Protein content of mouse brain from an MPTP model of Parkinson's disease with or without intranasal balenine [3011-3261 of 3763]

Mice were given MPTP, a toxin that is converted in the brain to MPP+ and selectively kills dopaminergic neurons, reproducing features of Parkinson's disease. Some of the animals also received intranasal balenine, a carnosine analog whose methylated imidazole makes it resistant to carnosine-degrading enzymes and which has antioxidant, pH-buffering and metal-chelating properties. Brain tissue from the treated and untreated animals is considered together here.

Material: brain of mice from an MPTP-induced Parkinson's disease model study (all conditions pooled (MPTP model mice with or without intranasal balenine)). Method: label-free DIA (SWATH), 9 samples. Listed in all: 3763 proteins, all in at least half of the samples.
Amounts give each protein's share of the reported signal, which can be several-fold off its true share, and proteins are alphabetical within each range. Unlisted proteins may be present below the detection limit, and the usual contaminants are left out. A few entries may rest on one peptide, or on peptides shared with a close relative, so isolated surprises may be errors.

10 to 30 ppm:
{"gene name": "Abl2", "protein id": "Q4JIM5"}
{"gene name": "Acox1", "protein id": "Q9R0H0"}
{"gene name": "Acsf3", "protein id": "Q3URE1"}
{"gene name": "Acss2", "protein id": "Q9QXG4"}
{"gene name": "Actn1", "protein id": "Q7TPR4"}
{"gene name": "Adap2", "protein id": "Q8R2V5"}
{"gene name": "Adhfe1", "protein id": "Q8R0N6"}
{"gene name": "Adi1", "protein id": "Q99JT9"}
{"gene name": "Afdn", "protein id": "Q9QZQ1"}
{"gene name": "Agpat1", "protein id": "O35083"}
{"gene name": "Akap10", "protein id": "O88845"}
{"gene name": "Aldh3a2", "protein id": "P47740"}
{"gene name": "Ankrd13d", "protein id": "Q6PD24"}
{"gene name": "Ap3s2", "protein id": "Q8BSZ2"}
{"gene name": "Apc", "protein id": "Q61315"}
{"gene name": "Arfgef3", "protein id": "Q3UGY8"}
{"gene name": "Arhgap35", "protein id": "Q91YM2"}
{"gene name": "Arhgef4/Arhgef9/Spata13", "protein id": "Q7TNR9"}
{"gene name": "Arl15", "protein id": "Q8BGR6"}
{"gene name": "Arl6", "protein id": "O88848"}
{"gene name": "Arl6ip5", "protein id": "Q8R5J9"}
{"gene name": "Arvcf", "protein id": "P98203"}
{"gene name": "B1ARW8", "protein id": "B1ARW8"}
{"gene name": "Bag1", "protein id": "Q60739"}
{"gene name": "Bcam", "protein id": "Q9R069"}
{"gene name": "Bckdk", "protein id": "O55028"}
{"gene name": "Bcs1l", "protein id": "Q9CZP5"}
{"gene name": "Becn1", "protein id": "O88597"}
{"gene name": "Btf3", "protein id": "Q64152"}
{"gene name": "Cab39", "protein id": "Q06138"}
{"gene name": "Calcoco1", "protein id": "Q8CGU1"}
{"gene name": "Casp6", "protein id": "O08738"}
{"gene name": "Cbfb", "protein id": "Q08024"}
{"gene name": "Ccar1", "protein id": "Q8CH18"}
{"gene name": "Ccdc124", "protein id": "Q9D8X2"}
{"gene name": "Ccdc25", "protein id": "Q78PG9"}
{"gene name": "Ccny", "protein id": "Q8BGU5"}
{"gene name": "Cda", "protein id": "P56389"}
{"gene name": "Cdc42ep2", "protein id": "Q8JZX9"}
{"gene name": "Celsr2", "protein id": "Q9R0M0"}
{"gene name": "Cert1", "protein id": "Q9EQG9"}
{"gene name": "Chtop", "protein id": "Q9CY57"}
{"gene name": "Ckap4", "protein id": "Q8BMK4"}
{"gene name": "Cnksr2", "protein id": "Q80YA9"}
{"gene name": "Cnot7", "protein id": "Q60809"}
{"gene name": "Cnst", "protein id": "Q8CBC4"}
{"gene name": "Cntnap1", "protein id": "O54991"}
{"gene name": "Commd2", "protein id": "Q8BXC6"}
{"gene name": "Commd5", "protein id": "Q8R395"}
{"gene name": "Copa", "protein id": "Q8CIE6"}
{"gene name": "Coprs", "protein id": "Q9CQ13"}
{"gene name": "Cops3", "protein id": "O88543"}
{"gene name": "Cpeb3", "protein id": "Q7TN99"}
{"gene name": "Cpne3", "protein id": "Q8BT60"}
{"gene name": "Cpq", "protein id": "Q9WVJ3"}
{"gene name": "Cpsf7", "protein id": "Q8BTV2"}
{"gene name": "Crat", "protein id": "P47934"}
{"gene name": "Cyb5r1", "protein id": "Q9DB73"}
{"gene name": "D17h6s53e", "protein id": "Q9Z1R4"}
{"gene name": "Dad1", "protein id": "P61804"}
{"gene name": "Dars2", "protein id": "Q8BIP0"}
{"gene name": "Dbndd1", "protein id": "Q9CZ00"}
{"gene name": "Dcaf7", "protein id": "P61963"}
{"gene name": "Dcxr", "protein id": "Q91X52"}
{"gene name": "Dhdh", "protein id": "Q9DBB8"}
{"gene name": "Dhrs11", "protein id": "Q3U0B3"}
{"gene name": "Dis3l2", "protein id": "Q8CI75"}
{"gene name": "Dusp28", "protein id": "Q8BTR5"}
{"gene name": "Dzank1", "protein id": "Q8C008"}
{"gene name": "Echdc2", "protein id": "Q3TLP5"}
{"gene name": "Eef1akmt2", "protein id": "Q9D853"}
{"gene name": "Eef1e1", "protein id": "Q9D1M4"}
{"gene name": "Efl1", "protein id": "Q8C0D5"}
{"gene name": "Efr3b", "protein id": "Q6ZQ18"}
{"gene name": "Ehd4", "protein id": "Q9EQP2"}
{"gene name": "Eif3c", "protein id": "Q8R1B4"}
{"gene name": "Emb", "protein id": "P21995"}
{"gene name": "Erlin2", "protein id": "Q8BFZ9"}
{"gene name": "Exoc2", "protein id": "Q9D4H1"}
{"gene name": "Exoc4", "protein id": "O35382"}
{"gene name": "Exoc8", "protein id": "Q6PGF7"}
{"gene name": "Fam163b", "protein id": "Q8BUM6"}
{"gene name": "Fam185a", "protein id": "Q7TPD2"}
{"gene name": "Fbxo42", "protein id": "Q6PDJ6"}
{"gene name": "Fermt2", "protein id": "Q8CIB5"}
{"gene name": "Fhl2", "protein id": "O70433"}
{"gene name": "Fkbp15", "protein id": "Q6P9Q6"}
{"gene name": "Gabbr1", "protein id": "Q9WV18"}
{"gene name": "Gabra1", "protein id": "P62812"}
{"gene name": "Galc", "protein id": "P54818"}
{"gene name": "Gapvd1", "protein id": "Q6PAR5"}
{"gene name": "Gde1", "protein id": "Q9JL56"}
{"gene name": "Gmppa", "protein id": "Q922H4"}
{"gene name": "Gng5", "protein id": "Q80SZ7"}
{"gene name": "Golga3", "protein id": "P55937"}
{"gene name": "Gria1", "protein id": "P23818"}
{"gene name": "Gsdme", "protein id": "Q9Z2D3"}
{"gene name": "Gspt2", "protein id": "Q149F3"}
{"gene name": "Gtf2a1", "protein id": "Q99PM3"}
{"gene name": "Gtf2b", "protein id": "P62915"}
{"gene name": "Gtpbp1", "protein id": "O08582"}
{"gene name": "Hax1", "protein id": "O35387"}
{"gene name": "Hdac4", "protein id": "Q6NZM9"}
{"gene name": "Hecw2", "protein id": "Q6I6G8"}
{"gene name": "Hs1bp3", "protein id": "Q3TC93"}
{"gene name": "Ide", "protein id": "Q9JHR7"}
{"gene name": "Ighg2b", "protein id": "P01867"}
{"gene name": "Igkc", "protein id": "P01837"}
{"gene name": "Inpp5j", "protein id": "P59644"}
{"gene name": "Islr2", "protein id": "Q5RKR3"}
{"gene name": "Isoc1", "protein id": "Q91V64"}
{"gene name": "Ist1", "protein id": "Q9CX00"}
{"gene name": "Jam3", "protein id": "Q9D8B7"}
{"gene name": "Kcnc3", "protein id": "Q63959"}
{"gene name": "Kif16b", "protein id": "B1AVY7"}
{"gene name": "Kpna1", "protein id": "Q60960"}
{"gene name": "Kpna4", "protein id": "O35343"}
{"gene name": "Lamtor3", "protein id": "O88653"}
{"gene name": "Lipt1", "protein id": "Q8VCM4"}
{"gene name": "Lrrc40", "protein id": "Q9CRC8"}
{"gene name": "Matk", "protein id": "P41242"}
{"gene name": "Mef2d", "protein id": "Q63943"}
{"gene name": "Memo1", "protein id": "Q91VH6"}
{"gene name": "Mgrn1/Rnf157", "protein id": "Q9D074"}
{"gene name": "Micall1", "protein id": "Q8BGT6"}
{"gene name": "Mid1ip1", "protein id": "Q9CQ20"}
{"gene name": "Mpc2", "protein id": "Q9D023"}
{"gene name": "Mpped1/Mpped2", "protein id": "Q91ZG2"}
{"gene name": "Mrpl55", "protein id": "Q9CZ83"}
{"gene name": "Mtfp1", "protein id": "Q9CRB8"}
{"gene name": "Mtif3", "protein id": "Q9CZD5"}
{"gene name": "Mvk", "protein id": "Q9R008"}
{"gene name": "Myl4", "protein id": "P09541"}
{"gene name": "Naa30", "protein id": "Q8CES0"}
{"gene name": "Naa38", "protein id": "Q9D2U5"}
{"gene name": "Nanp", "protein id": "Q9CPT3"}
{"gene name": "Nckap1", "protein id": "P28660"}
{"gene name": "Ndufa3", "protein id": "Q9CQ91"}
{"gene name": "Nfyc", "protein id": "P70353"}
{"gene name": "Nhlrc2", "protein id": "Q8BZW8"}
{"gene name": "Nlgn4l", "protein id": "B0F2B4"}
{"gene name": "Nolc1", "protein id": "E9Q5C9"}
{"gene name": "Nptx2", "protein id": "O70340"}
{"gene name": "Nqo2", "protein id": "Q9JI75"}
{"gene name": "Nrbp2", "protein id": "Q91V36"}
{"gene name": "Nsun2", "protein id": "Q1HFZ0"}
{"gene name": "Nubp1", "protein id": "Q9R060"}
{"gene name": "Nucb2", "protein id": "P81117"}
{"gene name": "Nup50", "protein id": "Q9JIH2"}
{"gene name": "Nup98", "protein id": "Q6PFD9"}
{"gene name": "Ociad2", "protein id": "Q9D8W7"}
{"gene name": "Osgep", "protein id": "Q8BWU5"}
{"gene name": "Oxt/Avp", "protein id": "P35454"}
{"gene name": "Pabpn1", "protein id": "Q8CCS6"}
{"gene name": "Pals1", "protein id": "Q9JLB2"}
{"gene name": "Pde12", "protein id": "Q3TIU4"}
{"gene name": "Pgrmc2", "protein id": "Q80UU9"}
{"gene name": "Phaf1", "protein id": "Q922R1"}
{"gene name": "Pik3r2", "protein id": "O08908"}
{"gene name": "Pip5k1a", "protein id": "P70182"}
{"gene name": "Pkp4", "protein id": "Q68FH0"}
{"gene name": "Pltp", "protein id": "P55065"}
{"gene name": "Podxl2", "protein id": "Q8CAE9"}
{"gene name": "Polr2l", "protein id": "P62876"}
{"gene name": "Polr2m", "protein id": "Q6P6I6"}
{"gene name": "Ppp1r3g", "protein id": "Q9CW07"}
{"gene name": "Ppp2r5c", "protein id": "Q60996"}
{"gene name": "Prkaa2/Prkaa1", "protein id": "Q8BRK8"}
{"gene name": "Prorsd1", "protein id": "Q9D820"}
{"gene name": "Psmb10", "protein id": "O35955"}
{"gene name": "Psmd12", "protein id": "Q9D8W5"}
{"gene name": "Purg", "protein id": "Q8R4E6"}
{"gene name": "Q9D9H8", "protein id": "Q9D9H8"}
{"gene name": "Rab23", "protein id": "P35288"}
{"gene name": "Rab8b", "protein id": "P61028"}
{"gene name": "Rabggtb", "protein id": "P53612"}
{"gene name": "Rac3", "protein id": "P60764"}
{"gene name": "Rem2", "protein id": "Q8VEL9"}
{"gene name": "Rhot1", "protein id": "Q8BG51"}
{"gene name": "Romo1", "protein id": "P60603"}
{"gene name": "Rpl22l1", "protein id": "Q9D7S7"}
{"gene name": "Rprd1a", "protein id": "Q8VDS4"}
{"gene name": "Rras2", "protein id": "P62071"}
{"gene name": "Rtn4ip1", "protein id": "Q924D0"}
{"gene name": "Sars2", "protein id": "Q9JJL8"}
{"gene name": "Sart3", "protein id": "Q9JLI8"}
{"gene name": "Scfd1", "protein id": "Q8BRF7"}
{"gene name": "Sdf2l1", "protein id": "Q9ESP1"}
{"gene name": "Seh1l", "protein id": "Q8R2U0"}
{"gene name": "Sel1l", "protein id": "Q9Z2G6"}
{"gene name": "Sema7a", "protein id": "Q9QUR8"}
{"gene name": "Septin10", "protein id": "Q8C650"}
{"gene name": "Serpina3m", "protein id": "Q03734"}
{"gene name": "Serpine2", "protein id": "Q07235"}
{"gene name": "Serpinh1", "protein id": "P19324"}
{"gene name": "Serpini1", "protein id": "O35684"}
{"gene name": "Sf3a3", "protein id": "Q9D554"}
{"gene name": "Sf3b3", "protein id": "Q921M3"}
{"gene name": "Sfr1", "protein id": "Q8BP27"}
{"gene name": "Sh3bp1", "protein id": "P55194"}
{"gene name": "Slc1a4", "protein id": "O35874"}
{"gene name": "Slc24a2", "protein id": "Q8BUN9"}
{"gene name": "Slc44a1", "protein id": "Q6X893"}
{"gene name": "Slc7a14", "protein id": "Q8BXR1"}
{"gene name": "Smarcd1", "protein id": "Q61466"}
{"gene name": "Smn1", "protein id": "P97801"}
{"gene name": "Snrpb2/Snrpa", "protein id": "Q9CQI7"}
{"gene name": "Snx7", "protein id": "Q9CY18"}
{"gene name": "Spin1", "protein id": "Q61142"}
{"gene name": "Spred1", "protein id": "Q924S8"}
{"gene name": "Spry2", "protein id": "Q9QXV8"}
{"gene name": "Srgap1/Srgap2", "protein id": "Q91Z69"}
{"gene name": "Srsf10", "protein id": "Q9R0U0"}
{"gene name": "Ssbp2/Ssbp3", "protein id": "Q9CYZ8"}
{"gene name": "Stambp", "protein id": "Q9CQ26"}
{"gene name": "Stmn2", "protein id": "P55821"}
{"gene name": "Stx6", "protein id": "Q9JKK1"}
{"gene name": "Tab1", "protein id": "Q8CF89"}
{"gene name": "Tars3", "protein id": "Q8BLY2"}
{"gene name": "Tax1bp3", "protein id": "Q9DBG9"}
{"gene name": "Tbl1x", "protein id": "Q9QXE7"}
{"gene name": "Tgm2", "protein id": "P21981"}
{"gene name": "Tgoln1", "protein id": "Q62313"}
{"gene name": "Them6", "protein id": "Q80ZW2"}
{"gene name": "Tiam2", "protein id": "Q6ZPF3"}
{"gene name": "Tle5", "protein id": "P63002"}
{"gene name": "Tma7", "protein id": "Q8K003"}
{"gene name": "Tmem35a", "protein id": "Q9D328"}
{"gene name": "Tmod1", "protein id": "P49813"}
{"gene name": "Tmx2", "protein id": "Q9D710"}
{"gene name": "Tnip1", "protein id": "Q9WUU8"}
{"gene name": "Tprkb", "protein id": "Q8QZZ7"}
{"gene name": "Trappc12", "protein id": "Q8K2L8"}
{"gene name": "Tspan7", "protein id": "Q62283"}
{"gene name": "Ttll12", "protein id": "Q3UDE2"}
{"gene name": "Txlna", "protein id": "Q6PAM1"}
{"gene name": "Ubac1", "protein id": "Q8VDI7"}
{"gene name": "Ube2e3", "protein id": "P52483"}
{"gene name": "Ubl3", "protein id": "Q9Z2M6"}
{"gene name": "Ubxn2a", "protein id": "Q99KJ0"}
{"gene name": "Uevld", "protein id": "Q3U1V6"}
{"gene name": "Uggt1", "protein id": "Q6P5E4"}
{"gene name": "Umps", "protein id": "P13439"}
{"gene name": "Vipas39", "protein id": "Q8BGQ1"}
{"gene name": "Vps36", "protein id": "Q91XD6"}
{"gene name": "Vps53", "protein id": "Q8CCB4"}
{"gene name": "Wbp11", "protein id": "Q923D5"}
{"gene name": "Wdr41", "protein id": "Q3UDP0"}
{"gene name": "Xpo7", "protein id": "Q9EPK7"}
{"gene name": "Yrdc", "protein id": "Q3U5F4"}
{"gene name": "Znf330", "protein id": "Q922H9"}